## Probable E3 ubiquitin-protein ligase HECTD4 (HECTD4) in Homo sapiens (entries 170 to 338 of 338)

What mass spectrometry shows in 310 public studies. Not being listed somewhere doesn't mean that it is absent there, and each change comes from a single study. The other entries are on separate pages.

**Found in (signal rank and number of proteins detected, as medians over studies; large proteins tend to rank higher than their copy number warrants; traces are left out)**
cultured adipocytes	rank 4000 of 6000 (1 study)
LM2 cells	rank 4500 of 7400 (1 study)
urothelial cells (Homo sapiens with BK polyomavirus)	rank 4500 of 7500 (1 study)
NB4 cells	rank 4100 of 6000 (1 study)
Kasumi-1 cells	rank 4000 of 5900 (1 study)
Huh7 cells	rank 5400 of 10000 (2 studies, 4200 to 6500)
BT-20 cells	rank 4800 of 8100 (1 study)
embryoid bodies	rank 5200 of 9500 (1 study)
HFFF-TERT fibroblasts (Homo sapiens with human cytomegalovirus)	rank 4600 of 7300 (1 study)
MDA-MB-468 cells	rank 4400 of 6700 (3 studies, 3000 to 4500)
placenta barrier model	rank 4600 of 7000 (1 study)
induced pluripotent stem cells	rank 4900 of 8100 (3 studies, 4600 to 5300)
mammary xenograft tumor (Homo sapiens with Mus musculus)	rank 4900 of 8100 (1 study)
PSN1 cells	rank 5200 of 8900 (1 study)
hepatic stellate cells	rank 4400 of 6400 (1 study)
cultured cancer cells	rank 5000 of 8300 (1 study)
A-498 cells	rank 4700 of 7400 (1 study)
cultured breast cell line	rank 4600 of 6900 (1 study)
iPSC-derived microglia	rank 4500 of 6700 (2 studies, 4300 to 4700)
HT-1080 cells	rank 5200 of 8900 (1 study)
KM12SM cells	rank 4600 of 6700 (1 study)
CD34+ hematopoietic stem/progenitor cells	rank 4600 of 7000 (1 study)
endothelial colony forming cells	rank 5100 of 8300 (1 study)
H460 cells	rank 4500 of 6500 (1 study)
LS1034 cells	rank 5000 of 7900 (1 study)
HCT116 cells	rank 5600 of 9900 (2 studies, 5200 to 5900)
blood outgrowth endothelial cells	rank 5200 of 8300 (1 study)
GSC456 glioblastoma stem cells	rank 4700 of 7000 (1 study)
cardiac endothelial cells	rank 5300 of 8400 (1 study)
ovarian tumor	rank 5000 of 7300 (3 studies, 4000 to 5700)
lung endothelial cells	rank 5400 of 8500 (1 study)
SW1463 cells	rank 5400 of 8600 (1 study)
Calu-3 cells (Homo sapiens with Severe acute respiratory syndrome coronavirus 2)	rank 5100 of 7400 (1 study)
Flp-In 293 cells	rank 5200 of 7700 (1 study)
renal proximal tubular epithelial cells	rank 5200 of 7500 (1 study)
SK-N-BE(2) cells	rank 5200 of 7600 (1 study)
liver endothelial cells	rank 5600 of 8400 (1 study)
kidney endothelial cells	rank 5600 of 8500 (1 study)
HMC3 cells	rank 5600 of 8200 (1 study)
aortic endothelial cells	rank 5900 of 8600 (1 study)
brain endothelial cells	rank 5800 of 8500 (1 study)
iPSC-derived cardiomyocytes	rank 6700 of 11000 (1 study)

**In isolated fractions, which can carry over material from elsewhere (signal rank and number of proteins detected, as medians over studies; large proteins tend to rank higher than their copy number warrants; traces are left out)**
fetal cortex cerebroids, insoluble extracellular matrix fraction	rank 200 of 2500 (1 study)
angular gyrus, sarkosyl-insoluble fraction	rank 880 of 7500 (1 study)
cerebral cortex, synaptoneurosomes	rank 890 of 5400 (1 study)
brain microvascular endothelial cells, extracellular vesicles	rank 730 of 2900 (1 study)
iPSC-derived cortical neurons, insoluble fraction	rank 860 of 3200 (1 study)
fetal cortex cerebroids, soluble ECM fraction	rank 840 of 2800 (1 study)
spinal cord, synaptoneurosomes	rank 1300 of 5500 (1 study)
HEK293T cells, microsomes	rank 1400 of 5600 (1 study)

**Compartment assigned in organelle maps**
cytosol (UniProt gives membrane)	NCI-H1568 cells, NCI-H2009 cells, NCI-H727 cells
cytosol, including cytoskeleton (UniProt gives membrane)	HCC827 cells, NCI-H322 cells
nucleus (UniProt gives membrane)	CFBE41o- cells

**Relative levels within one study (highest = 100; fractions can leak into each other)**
HCC1419 cells 100, T47D cells 60, MCF7 cells 57, MDA-MB-157 cells 48, down to SUM149PT cells 39
COR-L24 cells 100, TT cells 47, KYSE-270 cells 2, SU.86.86 cells 1
HEK293T cells 100, RPE1 cells 67, U2OS cells 59, HCT116 cells 46
PANC-1 cells 100, Panc 10.05 cells 65, MIA PaCa-2 cells 45, AsPC-1 cells 25, down to HPAC cells 1
LNCaP cells 100, HEK293 cells 84, Jurkat cells 76, K562 cells 41, down to RKO cells 11
fractions of neural stem cells: nucleus 100, whole 35, cytosol 34
MDA-MB-231 cells mitochondria 100, MCF-12F cells mitochondria 27, T47D cells mitochondria 5
fractions of HEK293T cells: microsomes 100, SEC61b-positive ER membrane vesicles 50, whole 48

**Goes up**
human A431 epidermoid carcinoma cells; gefitinib (48 h) vs untreated, both with BCL6 siRNA: 1.4-fold (n=3)
human acute myeloid leukaemia cells; TGS1 knockdown vs control shRNA: 1.6-fold (n=3)
chondrocytes freshly isolated from knee cartilage of people with osteoarthritis; high-grade (degraded) vs low-grade (intact) cartilage from the same patients: 1.6-fold (n=68)
human cerebral organoids derived from stem cells; day 43 vs day 0 of differentiation: 1.4-fold (n=4)
10-week cortical organoids differentiated from human induced pluripotent stem cells vs human induced pluripotent stem cells (UCLiOO017-A-1 line); cortical organoids (IDMA medium) vs undifferentiated iPSCs: 85-fold (n=3)
10-week cortical organoids differentiated from human induced pluripotent stem cells vs human induced pluripotent stem cells (UCLiOO017-A-1 line); cortical organoids (BrainPhys medium) vs undifferentiated iPSCs: 62-fold (n=3)
human neural stem cells differentiated in culture for 14 days vs human neural stem cells in culture; 14 days of differentiation (PBS) vs undifferentiated: 3.6-fold (n=3)
embryoid bodies differentiated from human H9 embryonic stem cells vs human H9 embryonic stem cells; embryoid body differentiation vs undifferentiated stem cells: 1.4-fold (n=3)
FACS-sorted erythroid cells from in vitro differentiation of human CD34+ hematopoietic stem and progenitor cells; late basophilic stage vs proerythroblast/early basophilic stage: 1.6-fold (n=4)
FACS-sorted erythroid cells from in vitro differentiation of human CD34+ hematopoietic stem and progenitor cells; polychromatophilic stage vs late basophilic stage: 2-fold (n=4)
FACS-sorted erythroid cells from in vitro differentiation of human CD34+ hematopoietic stem and progenitor cells; orthochromatic stage vs polychromatophilic stage: 2.3-fold (n=4)
human HCCLM3 hepatocellular carcinoma cells; TGFB1 (10 ng/mL, 48 h) vs untreated: 1.6-fold (n=3)
human HEK293T cells; chronic heat stress 39 °C for 4 days vs 37 °C, Hsp90α knockout: 1.7-fold (n=3)
human HEK293T cells; chronic heat stress 39 °C for 4 days vs 37 °C, Hsp90β knockout: 1.7-fold (n=3)
induced hepatocytes differentiated from human iPSCs in culture vs human induced pluripotent stem cells; induced hepatocytes vs iPSCs, both control: 1.6-fold (n=5)
human hiPSC-derived Ngn2-induced neurons vs human hiPSCs; Ngn2-induced neurons (18 days) vs hiPSCs: 21-fold (n=2)
H9 human embryonic stem cells differentiating into induced neurons by NGN2 induction; day 1 vs day 0 of neuronal differentiation: 1.4-fold (n=2)
H9 human embryonic stem cells differentiating into induced neurons by NGN2 induction; day 2 vs day 0 of neuronal differentiation: 2.1-fold (n=2)
H9 human embryonic stem cells differentiating into induced neurons by NGN2 induction; day 4 vs day 0 of neuronal differentiation: 3.2-fold (n=2)
H9 human embryonic stem cells differentiating into induced neurons by NGN2 induction; day 6 vs day 0 of neuronal differentiation: 4.5-fold (n=2); this study has 3 more such comparisons
human iPSC-derived cells carrying doxycycline-inducible NGN2, cultured feeder-free; day 7 of neuronal induction vs undifferentiated iPSCs: 23-fold (n=3)
human iPSC-derived cells carrying doxycycline-inducible NGN2, cultured feeder-free; day 14 of neuronal induction vs undifferentiated iPSCs: 21-fold (n=3)
human induced pluripotent stem cells differentiated into keratinocytes in culture; day 17 of differentiation vs day 0: 3-fold (n=5)
human KOLF2.1J iPSCs differentiated into neurons in culture; day 3 of neuronal differentiation vs undifferentiated iPSCs: 4.4-fold (n=5)
human KOLF2.1J iPSCs differentiated into neurons in culture; day 7 of neuronal differentiation vs undifferentiated iPSCs: 12-fold (n=5)
human KOLF2.1J iPSCs differentiated into neurons in culture; day 10 of neuronal differentiation vs undifferentiated iPSCs: 14-fold (n=5)
human KOLF2.1J iPSCs differentiated into neurons in culture; day 14 of neuronal differentiation vs undifferentiated iPSCs: 14-fold (n=5); this study has 2 more such comparisons
human NGN3-inducible iPSC-derived neurons (NGN3m line) differentiated in culture; day 5 vs day 0 of doxycycline-induced NGN3 differentiation: quantified only in Day 5 (n=3)
human NGN3-inducible iPSC-derived neurons (NGN3m line) differentiated in culture; day 5 vs day 3 of doxycycline-induced NGN3 differentiation: 2.2-fold (n=3)
human Ff-I01 iPSCs differentiated into hepatocyte-like cells in 2D culture; day 17 of differentiation vs day 0 iPSCs: 2.8-fold (n=2)
human jejunal enteroids derived from adult stem cells; apical-out suspension culture vs Matrigel culture, both in differentiation medium for 6 days: 2.4-fold (n=4)
immortalized human KM155C25 skeletal muscle satellite cells; differentiation day 3 (72 h) vs proliferating myoblasts (day -1): 1.5-fold (n=3)
immortalized human KM155C25 skeletal muscle satellite cells; differentiation day 4 (96 h) vs proliferating myoblasts (day -1): 1.7-fold (n=3)
human LUHMES cells differentiated towards neurons in culture; day 15 of differentiation vs day 0, wild type: quantified only in WT day 15 (n=3)
early-stage non-small cell lung cancer tumours; large cell neuroendocrine carcinoma vs adenocarcinoma: 1.4-fold (n=10)
human MCF7 breast cancer cells; STARD7 shRNA knockdown vs control shRNA: 1.7-fold (n=3)
human MDA-MB-231 breast cancer cells; palbociclib (7 days) vs DMSO, in serum-containing medium: 1.3-fold (n=2)
human MDA-MB-231 triple-negative breast cancer cells; radioresistant vs parental (radiosensitive): 4.4-fold (n=3)
human PANC-1 pancreatic cancer cells; RMC-7977 (168 h) vs DMSO: 1.5-fold (n=3)
human ReNcell neural stem cells differentiated into neurons; day 3 vs day 0 of neuronal induction, 2D culture: 1.9-fold (n=2)
human ReNcell neural stem cells differentiated into neurons; day 8 vs day 0 of neuronal induction, 2D culture: 2.6-fold (n=2)
human ReNcell neural stem cells differentiated into neurons; day 18 vs day 0 of neuronal induction, 2D culture: 2.5-fold (n=2)
human ReNcell neural stem cells differentiated into neurons; day 3 vs day 0 of neuronal induction, 3D culture: 1.9-fold (n=2); this study has 2 more such comparisons
human SH-SY5Y neuroblastoma cells; differentiated vs undifferentiated, wild type: 3-fold (n=3)
human SH-SY5Y neuroblastoma cells; FT671 vs DMSO, undifferentiated: quantified only in Undiff FT671 (n=3)
human SH-SY5Y neuroblastoma cells; retinoic acid in 10% FBS for 6 days vs undifferentiated: 2-fold (n=3)
human SH-SY5Y neuroblastoma cells; retinoic acid in 3% FBS for 6 days vs undifferentiated: 2.4-fold (n=3)
human SH-SY5Y neuroblastoma cells; retinoic acid then retinoic acid plus TPA in 3% FBS for 6 days vs undifferentiated: 1.7-fold (n=3)
human U1 promonocytic cells latently infected with HIV-1; DON vs untreated: 1.5-fold (n=3)
human U1 promonocytic cells latently infected with HIV-1; DON plus prostratin vs untreated: 1.6-fold (n=3)
human U937 promonocytic cells; DON plus prostratin vs untreated: 1.8-fold (n=3)

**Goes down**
human A375 melanoma cells; gemcitabine (20 nM, 24 h) vs untreated: 1.5-fold (n=3)
primary B cells isolated from human peripheral blood and cultured; EBV infection (2 days) vs uninfected: 1.3-fold (n=3)
brain tissue from human donors; c9+FTLD-TDP vs healthy control: 1.7-fold (n=10)
human CHLA-10 Ewing sarcoma cells with doxycycline-inducible EWSR1-FLI1 shRNA; doxycycline-induced EWSR1-FLI1 knockdown vs untreated: 1.6-fold (n=3)
colorectal carcinoma tissue vs colorectal adenoma tissue; colorectal cancer vs adenoma: 2.4-fold (n=30)
patient-derived GNS166 glioma stem cells cultured as adherent neural stem cell cultures; 5 µM FRB44 vs untreated: 1.6-fold (n=4)
human HEK293 wild-type cells; hypoxia (1% O2, 1 week) vs normoxia (21% O2): 1.7-fold (n=3)
human HEK293T cells; HBO1 overexpression vs empty vector: quantified only in vector control (n=3)
human HL-60 clone 15 cells; sodium butyrate plus IL-5 (5 days) vs undifferentiated: 1.8-fold (n=4)
proliferative early-passage human IMR90 lung fibroblasts; DMAG-17 (3 days) vs untreated: 1.5-fold (n=3)
human induced pluripotent stem cells 201B7 vs human dermal fibroblasts HDF1388 in culture; iPSC 201B7 vs parental dermal fibroblasts: 4.5-fold (n=3)
human Ff-I01 iPSCs differentiated into hepatocyte-like cells in 2D culture; day 7 of differentiation vs day 0 iPSCs: 1.7-fold (n=3)
human K029A melanoma cells; chronic BRAF-inhibitor resistant vs parental, both DMSO-treated: 1.5-fold (n=3)
left ventricular myocardial tissue of human adults; aortic valve stenosis vs mitral valve regurgitation: 2-fold (n=17)
IL-2 expanded human MAIT cells isolated from blood and cultured; stimulation (anti-CD3/CD28, IL-12, IL-18, 18 h) vs IL-2 only: 2.4-fold (n=4)
human PaTu-8902 pancreatic cancer cells; 500 nM brequinar (7 days) vs DMSO: 1.3-fold (n=3)
human PC-3 prostate cancer cells; β-boswellic acid (50 µM, 48 h) vs untreated: 2.5-fold (n=3)
human induced pluripotent stem cell-derived retinal pigment epithelium monolayers; 48 h after enzymatic dissociation vs undissociated monolayer: 1.4-fold (n=3)
human SH-SY5Y neuroblastoma cells; retinoic acid (7 days) vs vehicle: 2.1-fold (n=3)
human SKOV3-IP1 ovarian cancer cells; 500 nM decitabine vs untreated: 3.4-fold (n=3)

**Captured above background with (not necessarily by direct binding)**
pull-downs with recombinant K57A-Rlig1 from lysates of human HEK293 Rlig1-knockout cells vs pull-downs with beads alone from lysates of human HEK293 Rlig1-knockout cells; K57A-Rlig1 pull-down vs bead control, unstressed cells: quantified only in K57A-Rlig1 (n=3)
streptavidin pull-downs from human HEK293T cells; miniTurbo-CSNK1G1 (30 min biotin) vs miniTurbo-V5 alone (60 min biotin): quantified only in CK1γ1 bait (n=3)
RNA-binding protein pull-downs from human Jurkat T cells co-incubated with EVs from RBE cells; EV RNA-tagged pull-down vs control, 3 h co-incubation: 9.3-fold (n=3)

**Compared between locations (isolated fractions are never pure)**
Homo sapiens; primary adipocytes vs stromal vascular fraction: 3.7-fold lower (n=7)
cortical brain tissue of healthy adult humans; isolated cerebral vessels vs bulk cortical tissue: 3.3-fold lower (n=4)
human HEK293T cells expressing cleavable epitope-tagged SEC61b; microsomes vs cell lysate: 2-fold higher (n=3)
Homo sapiens iPSC-derived cortical neurons; neurites vs somata, wild-type ZNF804A: 2.3-fold higher (n=5)
human neural stem cells; nucleus vs whole cell input: 2.6-fold higher (n=4)
human neural stem cells; nucleus vs cytosol: 2.7-fold higher (n=4)

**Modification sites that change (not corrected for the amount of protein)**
S1075 phosphorylation (Q9Y4D8): human BT-474 cells; 10% serum (10 min) vs untreated: 3.7-fold higher (n=4)
S1075 phosphorylation (Q9Y4D8): human cardiac myocytes (HCM) in culture; 10% serum (10 min) vs untreated: 4.7-fold higher (n=4)
S1075 phosphorylation (Q9Y4D8): human D425 medulloblastoma cells; Prostetin (250 nM, 1 h) vs DMSO, both stimulated with bFGF: 1.4-fold lower (n=3)
S1075 phosphorylation (Q9Y4D8): human HaCaT cells; 10% serum (10 min) vs untreated: 7.2-fold higher (n=4)
S1075 phosphorylation (Q9Y4D8): human ML-1 cells; 10% serum (10 min) vs untreated: 3.7-fold higher (n=4)
S1075 phosphorylation (Q9Y4D8): human retinal pigment epithelial cells; USP7 inhibitor (4 h) vs untreated: 1.4-fold lower (n=2)
S1075 phosphorylation (Q9Y4D8): human retinal pigment epithelial cells; okadaic acid vs untreated: 1.6-fold higher (n=3)
S1075 phosphorylation (Q9Y4D8): human skin-derived mast cells cultured from skin; SCF (8 min) vs untreated: 2.9-fold higher (n=3)
S1075 phosphorylation (Q9Y4D8): human skin-derived mast cells cultured from skin; SCF (30 min) vs untreated: 2.7-fold higher (n=3)
S1075 phosphorylation (Q9Y4D8): human skin-derived mast cells cultured from foreskin tissue; SCF (8 min) vs untreated: 2.9-fold higher (n=3)
S1075 phosphorylation (Q9Y4D8): human skin-derived mast cells cultured from foreskin tissue; SCF (30 min) vs untreated: 2.7-fold higher (n=3)
S1107 phosphorylation (Q9Y4D8): FACS-sorted erythroid cells from in vitro differentiation of human CD34+ hematopoietic stem and progenitor cells; orthochromatic stage vs polychromatophilic stage: 3.3-fold higher (n=4)
S1107 phosphorylation (Q9Y4D8): human ML-1 cells; 10% serum (10 min) vs untreated: 1.6-fold higher (n=4)
S1139 phosphorylation (Q9Y4D8): human HaCaT cells; 10% serum (10 min) vs untreated: 27-fold higher (n=4)
S1493 phosphorylation (Q9Y4D8): human BL-2 Burkitt lymphoma cells; 30 min anti-IgM stimulation vs unstimulated, both with DMSO solvent: 1.5-fold higher (n=2)
S3385 phosphorylation (Q9Y4D8): human retinal pigment epithelial cells; okadaic acid vs untreated: 1.5-fold lower (n=3)
S3395 phosphorylation (Q9Y4D8): human OVCAR5 ovarian cancer cells; cisplatin for 24 h vs untreated, V5-CT45 cells: 3.6-fold higher (n=4)
T2077 phosphorylation (Q9Y4D8): human RPE-1 retinal pigment epithelial cells; DYRK1A(WT)-SFB overexpression vs parental: 1.8-fold higher (n=4)
T2077 phosphorylation (Q9Y4D8): human RPE-1 retinal pigment epithelial cells; kinase-dead DYRK1A(K188R)-SFB vs wild-type DYRK1A-SFB overexpression: 1.7-fold lower (n=4)
T2080 phosphorylation (Q9Y4D8): human 59M ovarian cancer cells; CT45 siRNA vs control siRNA, untreated: 1.9-fold lower (n=4)
T2080 phosphorylation (Q9Y4D8): human BL-2 Burkitt lymphoma cells; 30 min anti-IgM stimulation vs unstimulated, both with DMSO solvent: 1.7-fold higher (n=2)
T2080 phosphorylation (Q9Y4D8): washed blood platelets from healthy adult volunteers; CRP-XL (10 µg/ml, 5 min) vs resting: 1.4-fold lower (n=5)
T2080 phosphorylation (Q9Y4D8): FACS-sorted erythroid cells from in vitro differentiation of human CD34+ hematopoietic stem and progenitor cells; orthochromatic stage vs polychromatophilic stage: 2.9-fold higher (n=4)
T2080 phosphorylation (Q9Y4D8): human OVCAR5 ovarian cancer cells; cisplatin for 24 h vs untreated, V5-CT45 cells: 1.9-fold lower (n=4)
T2080 phosphorylation (Q9Y4D8): human RPE-1 retinal pigment epithelial cells; DYRK1A(WT)-SFB overexpression vs parental: 1.8-fold higher (n=4)
T2080 phosphorylation (Q9Y4D8): human RPE-1 retinal pigment epithelial cells; kinase-dead DYRK1A(K188R)-SFB vs wild-type DYRK1A-SFB overexpression: 1.9-fold lower (n=4)
T2080 phosphorylation (Q9Y4D8): differentiated human SGBS adipocytes at day 12; 2 µM rosiglitazone vs solvent control: 1.6-fold higher (n=4)
T2080 phosphorylation (Q9Y4D8): differentiated human SGBS adipocytes at day 12 vs human SGBS preadipocytes; differentiated adipocytes (solvent) vs preadipocytes: 2.2-fold higher (n=4)